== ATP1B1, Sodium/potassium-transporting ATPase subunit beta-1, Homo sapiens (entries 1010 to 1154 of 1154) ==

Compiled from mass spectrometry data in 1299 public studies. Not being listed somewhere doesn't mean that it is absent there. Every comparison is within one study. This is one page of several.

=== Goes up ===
1 mM glyoxal (48 h) vs untreated [primary human umbilical vein endothelial cells (HUVEC) cultured in vitro]: 1.7× (n=4)
Crohn's disease vs healthy controls [urine of human adults]: 1.6× (n=50)

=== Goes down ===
long-term zinc treatment vs untreated [human 22Rv1 prostate cancer cells]: 1.5× (n=3)
adrenocortical tumour vs normal adrenal tissue [adrenal gland tissue from children]: 1.5× (n=32)
Crohn's disease affected area vs control [ascending colon biopsies from pediatric patients]: 2× (n=32)
ulcerative colitis affected area vs control [ascending colon biopsies from pediatric patients]: 2.4× (n=30)
100 µM paraquat (24 h) vs untreated [primary human brain microvascular endothelial cells expanded in culture]: 1.7× (n=3)
BT-549 triple-negative breast cancer cells vs non-tumorigenic MCF-10A cells [human BT-549 breast cancer cells vs human MCF-10A breast epithelial cells]: 21× (n=9)
colon tumour vs non-tumour mucosa [extracellular vesicles isolated from the interstitium of human colon tissue]: 2.2× (n=10)
primary colorectal carcinoma vs normal adjacent mucosa [colon tissue of patients with metastatic colorectal cancer]: 3.3× (n=4)
colorectal cancer vs adenoma [colorectal carcinoma tissue vs colorectal adenoma tissue]: 1.8× (n=30)
invasive carcinoma vs FOXJ1-negative epithelium [laser-microdissected epithelial cells from human fallopian tube lesions and high-grade serous carcinoma]: 1.6× (n=6)
HNF4A DNA-binding domain deletion vs wild type, at day 9 [hepatic progenitor cells (day 9 of differentiation) derived from human embryonic stem cells]: 1.7× (n=4)
PSTK knockout vs wild type [human HT-1080 cells]: 1.5× (n=5)
PSTK knockout vs wild type, both treated with BSO [human HT-1080 cells]: 1.6× (n=5)
ionizing radiation-induced senescence vs proliferating cells [human hTERT RPE-1 retinal pigment epithelial cells]: 1.9× (n=4)
aneurysm tissue without thrombus vs control aorta [infrarenal abdominal aorta tissue from human adults]: 7.6× (n=5)
Crohn's disease vs healthy control [intestinal biopsies (ileum or colon) from newly diagnosed, treatment-naive patients and healthy controls]: 2.2× (n=67)
passage 0 vs day 17 of differentiation [human induced pluripotent stem cells differentiated into keratinocytes in culture]: 1.9× (n=5)
diabetic kidney disease vs non-diseased kidney [formalin-fixed paraffin-embedded kidney explant tissue from humans]: 1.7× (n=5)
day 34 vs day 22 of differentiation [kidney organoids differentiated from human induced pluripotent stem cells]: 2.2× (n=3)
lymphocyte-rich hepatocellular carcinoma vs adjacent normal tissue [formalin-fixed paraffin-embedded liver tissue from patients with hepatocellular carcinoma]: 1.6× (n=13)
10 nM R1881 vs ethanol vehicle [human LNCaP cells grown in charcoal-stripped serum medium]: 2.1× (n=3)
lung tumor vs normal tumor-adjacent tissue [lung tissue of non-small cell lung cancer patients]: 1.7× (n=25)
squamous cell carcinoma vs adenocarcinoma [early-stage non-small cell lung cancer tumours]: 1.4× (n=32)
transformed M1B26 cells vs MCF10A cells [FACS-sorted green-labelled human M1B26 cells (transformed MCF10A derivative) vs FACS-sorted red-labelled human MCF10A breast epithelial cells]: 1.6× (n=5)
M2a (M-CSF, then IL-4 and IL-13) vs M1 (GM-CSF, then LPS and IFN-γ) [primary human monocyte-derived macrophages differentiated in vitro from blood CD14+ monocytes]: 3.8× (n=4)
IGF1 supplementation vs none, day 5 of differentiation [primary human myotubes differentiated in culture from skeletal muscle myoblasts in serum-free medium]: 1.6× (n=4)
IGF1 supplementation vs none, day 7 of differentiation [primary human myotubes differentiated in culture from skeletal muscle myoblasts in serum-free medium]: 1.5× (n=4)
IGF1 supplementation vs none, day 8 of differentiation [primary human myotubes differentiated in culture from skeletal muscle myoblasts in serum-free medium]: 1.9× (n=4)
IGF1 supplementation vs none, day 9 of differentiation [primary human myotubes differentiated in culture from skeletal muscle myoblasts in serum-free medium]: 1.8× (n=4); this study has 3 more such comparisons
acinar cell carcinoma vs normal [formalin-fixed paraffin-embedded pancreas tissue from people]: 1.6× (n=9)
pancreatic ductal adenocarcinoma vs normal [formalin-fixed paraffin-embedded pancreas tissue from people]: 1.5× (n=9)
STAU1 knockdown vs control [human RD embryonal rhabdomyosarcoma cells]: 1.7× (n=3)
48 h after enzymatic dissociation vs undissociated monolayer [human induced pluripotent stem cell-derived retinal pigment epithelium monolayers]: 1.6× (n=3)
HFrEF with right ventricular dysfunction vs non-failing donor hearts [right ventricular myocardium of human hearts]: 1.6× (n=10)
rosiglitazone vs DMSO (8 days) [in vitro differentiated human SGBS adipocytes]: 1.5× (n=3)
10 µM TBBPA vs DMSO (8 days) [in vitro differentiated human SGBS adipocytes]: 1.5× (n=4)
10 µM TBBPS vs DMSO (8 days) [in vitro differentiated human SGBS adipocytes]: 1.9× (n=4)
10 µM TCBPA vs DMSO (8 days) [in vitro differentiated human SGBS adipocytes]: 2× (n=4)
10 µM TCBPS vs DMSO (8 days) [in vitro differentiated human SGBS adipocytes]: 1.6× (n=4)
differentiation for 10 days vs undifferentiated, wild type [human SH-SY5Y neuroblastoma cells]: 1.8× (n=3)
7 days after wounding vs 1 day after wounding [full-thickness skin biopsies from leg wounds of healthy older adults]: 1.9× (n=14)
CDS2 knockout vs control sgRNA [human SK-MEL-2 melanoma cells]: 1.6× (n=4)
BAP1 overexpression vs control, after syncytiotrophoblast differentiation [syncytiotrophoblasts differentiated in culture from human trophoblast stem cells]: 1.6× (n=3)
CKD stage 5 vs healthy controls [urine of adult people]: 4× (n=6)
recipients 4 weeks after transplantation vs donors before transplantation [urine of people in living kidney transplantation]: 2.5× (n=23)
etoposide-resistant WERI-ETOR vs parental WERI-RB1 [human WERI-RB1 retinoblastoma cells]: 7.9× (n=5)

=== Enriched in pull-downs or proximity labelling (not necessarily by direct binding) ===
HA-calnexin pull-down vs HA tag alone, mock-infected [anti-HA pull-downs from human A549 cells constitutively expressing HA-tagged proteins]: 530× (n=4)
HA-SARS-CoV-2 ORF3 pull-down vs control pull-down [anti-HA pull-downs from human A549 cells expressing HA-tagged viral proteins]: 7.8× (n=4)
anti-PD-L1 proximity biotinylation pull-down vs IgG1 isotype control [streptavidin pull-downs of surface proximity-biotinylated proteins from human BLM melanoma cells]: 9× (n=3)
sHA1 pull-down vs biotin alone [pull-downs with NeutrAvidin beads from lysates of human bone marrow stromal cells]: quantified only in sHA1 (n=5)
6psHA pull-down vs biotin alone [pull-downs with NeutrAvidin beads from lysates of human bone marrow stromal cells]: quantified only in 6psHA (n=5)
furan-biotin BF with NBS oxidation vs DMSO only [avidin pull-downs from cultured human epithelial cells surface-labelled on ice]: quantified only in BF + NBS (n=3)
furan-biotin BF6 with NBS oxidation vs DMSO only [avidin pull-downs from cultured human epithelial cells surface-labelled on ice]: quantified only in BF6 + NBS (n=3)
Kir2.1 wild-type BioID vs transmembrane control BioID [BirA*-FLAG bait BioID streptavidin pull-downs from human Flp-In T-REx 293 cells]: quantified only in Kir2.1 WT (n=3)
SLC12A6 pull-down vs GFP-SH control pull-down [Strep-Tactin pull-downs from human HEK293 cells with doxycycline-induced tagged protein expression]: quantified only in SLC12A6 bait (n=2)
RIPK2-miniTurbo pull-down vs GFP-miniTurbo, both DMSO [streptavidin pull-downs of miniTurbo proximity labelling in human Flp-In T-REx 293 cells]: 2.2× (n=3)
GlcNAz labeling vs no GlcNAz [GlcNAz click-chemistry pull-downs from human HEK293T cells]: 5.5× (n=3)
biotinylated glycoproteins vs non-biotinylated background, parental cells [cell surface of human 293T cells]: 720× (n=4)
biotinylated glycoproteins vs non-biotinylated background, TECPR2 mutant cells [cell surface of human 293T cells]: 420× (n=4)
FAM134C homodimer pull-down vs Venus fragments alone [anti-GFP pull-downs from human HEK293T cells transiently expressing split-Venus fragments]: quantified only in FAM134C homodimer (n=3)
FAM134B BiCAP pull-down vs control vector pull-down [anti-GFP BiCAP pull-downs from human HEK293T cells co-expressing V1 and V2 constructs]: 9× (n=3)
FAM134B BiCAP pull-down vs control vector pull-down, both with Torin 1 [anti-GFP BiCAP pull-downs from human HEK293T cells co-expressing V1 and V2 constructs]: quantified only in FAM134B Torin (n=3)
His-VHHp62 pull-down vs beads without VHHp62 [anti-His magnetic bead pull-downs from lysates of human Huh7 cells]: quantified only in WT VHHp62 (n=3)
3D spheroids (tumor-initiating cell enriched) vs 2D culture [human L3.6pl pancreatic cancer cells]: 2× (n=2)
GFP-TSPN6 pull-down vs GFP alone [anti-GFP pull-downs from human MCF-7 cells overexpressing GFP-tagged proteins vs anti-GFP pull-downs from human MCF-7 cells overexpressing GFP]: 110× (n=4)
Flag-UBL3 pull-down vs Flag-UBL3 C113/114A mutant pull-down [anti-FLAG pull-downs from human MDA-MB-231 cells]: 5× (n=3)
Ac4GalNAz-labelled pull-down vs vehicle (DMSO) pull-down [streptavidin pull-downs of newly synthesized extracellular matrix proteins from human NCI-H358 lung carcinoma cells grown in decellularized rat lung scaffolds]: 16× (n=3)
Ac4GalNAz-labelled pull-down vs vehicle (DMSO) pull-down [streptavidin pull-downs of newly synthesized extracellular matrix proteins from human NCI-H358 lung carcinoma cell tumoroids]: 23× (n=4)
endocytosed biotinylated capture vs control capture, hypoxia [streptavidin pull-downs from patient-derived glioblastoma culture U3047MG]: 4.5× (n=3)
HA-tagged wild-type ClC-5 pull-down vs control pull-down [anti-HA pull-downs from human renal proximal tubule epithelial cells with CLCN5 deleted]: 2.5× (n=3)
probe 2 vs Navtemadlin alone without probe [streptavidin-enriched proteins from human SJSA-1 cells photo-crosslinked with clickable probes]: quantified only in Probe 2 (n=4)
OB-b3 probe (1 µM) vs null probe (20 µM) [biotin-azide Neutravidin pull-downs of photo-crosslinked probe-labelled proteins from human SJSA-1 cells]: quantified only in OB-b3 probe (n=4)
OP-1 probe (10 µM) vs null probe (20 µM) [biotin-azide Neutravidin pull-downs of photo-crosslinked probe-labelled proteins from human SJSA-1 cells]: quantified only in OP-1 probe (n=4)
PP-2 probe (5 µM) vs null probe (20 µM) [biotin-azide Neutravidin pull-downs of photo-crosslinked probe-labelled proteins from human SJSA-1 cells]: quantified only in PP-2 probe (n=4)
OB-b3 probe vs parent compound OB-b alone [streptavidin-type (NeutrAvidin) enrichment of probe-labelled proteins from human SJSA-1 cells]: quantified only in probe (n=4)
probe PP-2 vs parent compound without probe [biotin-neutravidin enrichments of photo-crosslinked, clicked proteins from human SJSA-1 osteosarcoma cells]: quantified only in probe (n=4)
basolateral biotinylated pull-down vs non-biotinylated background [NeutrAvidin pull-downs from polarized human T84 cell monolayers on transwell inserts]: 39× (n=4)
GFP-VPS4a pull-down vs GFP control pull-down [anti-GFP pull-downs from human U2OS cells]: quantified only in VPS4a bait (n=3)
biotin-labelled surface pull-down vs no-biotin control [surface-biotinylated proteins from human U-87 MG glioblastoma cells]: quantified only in U87 biotin (n=3)
surface-biotinylated capture vs control capture, normoxia [streptavidin pull-downs from human U87MG glioma cells]: 22× (n=3)
surface-biotinylated capture vs control capture, hypoxia [streptavidin pull-downs from human U87MG glioma cells]: 25× (n=3)
endocytosed biotinylated capture vs control capture, normoxia [streptavidin pull-downs from human U87MG glioma cells]: 9.8× (n=3)
endocytosed biotinylated capture vs control capture, hypoxia [streptavidin pull-downs from human U87MG glioma cells]: 14× (n=3)

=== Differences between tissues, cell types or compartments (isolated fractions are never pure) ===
embryonal carcinoma cells vs foreskin fibroblasts [Homo sapiens]: quantified only in EC cells (n=3)
immune-enriched vs tumor-enriched cellular neighborhood [archival FFPE triple-negative breast cancer tissue, laser-microdissected cellular neighborhoods]: 2.5× lower (n=4)
P1 subpopulation vs unfractionated bulk sEVs [Homo sapiens cardiac progenitor cells extracellular vesicles]: 3× higher (n=4)
membrane/organelle fraction vs cytosol, resting cells [Homo sapiens CD4+ T cells]: 2.7× higher (n=3)
artery vs adjacent parenchyma, non-demented control [Homo sapiens]: 4.4× lower (n=4)
isolated cerebral vessels vs bulk cortical tissue [cortical brain tissue of healthy adult humans]: 11× lower (n=4)
extracellular vesicles vs input CSF [Homo sapiens cerebrospinal fluid]: 12× higher (n=2, technical repeats)
cultured fibroblasts vs cultured keratinocytes [Homo sapiens]: 3.1× lower (n=5)
exomeres vs extracellular vesicle pellet, 2D culture [conditioned medium of human DiFi colorectal cancer cells]: quantified only in EV pellet 2D (n=3)
supermeres vs extracellular vesicle pellet, 2D culture [conditioned medium of human DiFi colorectal cancer cells]: quantified only in EV pellet 2D (n=3)
exomeres vs extracellular vesicle pellet, 3D culture [conditioned medium of human DiFi colorectal cancer cells]: quantified only in EV pellet 3D (n=3)
supermeres vs extracellular vesicle pellet, 3D culture [conditioned medium of human DiFi colorectal cancer cells]: quantified only in EV pellet 3D (n=3)
non-vesicular fraction vs small EVs [conditioned medium of human DiFi colorectal cancer cells grown in a 3D hollow-fiber bioreactor]: 11× lower (n=4)
embryonic stem cells vs foreskin fibroblasts [Homo sapiens]: quantified only in hESCs (n=3)
fibroblastic foci vs IPF alveoli [laser-capture microdissected formalin-fixed lung tissue from humans]: 1.9× lower (n=12)
fibroblasts vs iPSCs [Homo sapiens]: 2× lower (n=3)
foreskin fibroblasts vs H9 embryonic stem cells [Homo sapiens]: 1.5× lower (n=3)
foreskin fibroblasts vs HS980 embryonic stem cells [Homo sapiens]: 1.6× lower (n=3)
plasma membrane vs crude membrane in HBMEC/ciB cells [Homo sapiens HBMEC/ciB cells]: 2.1× higher (n=3)
HBMEC/ciB vs hCMEC/D3 plasma membrane [Homo sapiens plasma membrane]: 1.6× higher (n=3)
plasma membrane vs crude membrane in hCMEC/D3 cells [Homo sapiens hCMEC/D3 cells]: 1.8× higher (n=3)
microsomes vs cell lysate [human HEK293T cells expressing cleavable epitope-tagged REEP5]: 1.8× higher (n=3)
microsomes vs cell lysate [human HEK293T cells expressing cleavable epitope-tagged SEC61b]: 1.6× higher (n=3)
hepatic stellate cells vs hepatocytes [Homo sapiens]: 12× lower (n=3)
HepG2 cells vs PH5CH hepatocytes [Homo sapiens]: 2.4× higher (n=3)
HT-29 cells vs iPSCs [Homo sapiens]: 2.7× higher (n=3)
Huh-7 Lunet hepatoma cells vs HEK293 cells [Homo sapiens]: quantified only in Huh-7 Lunet (n=4)
hiPS cells vs HEK293 cells, both carrying inducible KRAB-dCas9 [Homo sapiens]: 4.7× higher (n=3)
neurites vs somata, wild-type ZNF804A [Homo sapiens iPSC-derived cortical neurons]: 1.5× higher (n=5)
30,000 g pellet vs 10,000 g pellet [extracellular vesicles from conditioned medium of human Jurkat cells]: 1.8× higher (n=3)
100,000 g pellet vs 10,000 g pellet [extracellular vesicles from conditioned medium of human Jurkat cells]: 1.7× higher (n=3)
KURAMOCHI vs NIHOVCAR3 cells [Homo sapiens]: 1.7× higher (n=6)
KURAMOCHI vs CAOV3 cells [Homo sapiens]: 1.8× lower (n=6)
CD44-negative GLAST-negative oligodendrocyte-like cells vs CD44-positive GLAST-positive astrocyte-like cells [sorted cells of the IDH1-mutant astrocytoma-derived line LGG275 after growth factor withdrawal]: 4.5× lower (n=3)
liver sinusoidal endothelial cells vs hepatocytes [Homo sapiens]: 5.7× lower (n=3)
MCF-7 vs HEK293 cells [Homo sapiens]: 4× higher (n=3)
MoVes vs small EVs [extracellular vesicles from human MDA-MB-231 breast cancer cells]: 4.1× higher (n=3)
nucleus vs whole cell input [human neural stem cells]: 1.7× higher (n=4)
nucleus vs cytosol [human neural stem cells]: 2.5× higher (n=4)
hSYN1::dTomato+ neurons vs SOX2::EGFP+ progenitors at day 40 [Homo sapiens]: 1.6× higher (n=3)
hSYN1::dTomato+ neurons vs SOX2::EGFP+ progenitors at day 60 [Homo sapiens]: 1.6× higher (n=3)
hSYN1::dTomato+ neurons vs SOX2::EGFP+ progenitors at day 120 [Homo sapiens]: 1.4× higher (n=3)
stroma vs tumor epithelium [Homo sapiens]: 19× lower (n=15)
PC3 vs 22RV1 cells, both vehicle controls in full medium [Homo sapiens]: 2.6× lower (n=2)
RS4;11 B-ALL cells vs EBV B lymphoblastoid cells [Homo sapiens cell surface]: 22× lower (n=3)
skull vs pelvis [Homo sapiens]: 3.8× higher (n=15)
skull vs vertebra [Homo sapiens]: 2.1× higher (n=15)
spinal cord vs cerebral cortex [formalin-fixed paraffin-embedded mid-gestation human fetal brain tissue (14-16 gestational weeks)]: 4.4× higher (n=6)
small extracellular vesicles vs cell lysate [human SW480 colorectal cancer cells]: 20× higher (n=3)
large extracellular vesicles vs cell lysate [human SW480 colorectal cancer cells]: 19× higher (n=3)
small membrane-bound remnants vs cell lysate [human SW480 colorectal cancer cells]: 8.9× higher (n=3)
small extracellular vesicles vs cell lysate [human SW620 colorectal cancer cells]: 15× higher (n=3)
large extracellular vesicles vs cell lysate [human SW620 colorectal cancer cells]: 30× higher (n=3)
small membrane-bound remnants vs cell lysate [human SW620 colorectal cancer cells]: 14× higher (n=3)
fibroblast-like synoviocytes vs mesenchymal stromal cells [Homo sapiens]: 2.1× lower (n=5)
extracellular vesicles vs whole cell lysate [Homo sapiens trophectoderm stem cells]: 13× higher (n=6)
whole adipose tissue vs stromal vascular fraction [Homo sapiens]: 2.3× lower (n=7)
purified myelin vs white matter homogenate [Homo sapiens white matter]: 1.7× higher (n=2)

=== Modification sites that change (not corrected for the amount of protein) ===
K21 acetylation (P05026): HDAC3 knockout with catalytically inactive HDAC3 vs wild type [human HAP1 cells]: 1.3× lower (n=3)
K216 acetylation (P05026): HDAC3 knockout with catalytically inactive HDAC3 vs wild type [human HAP1 cells]: 1.4× lower (n=3)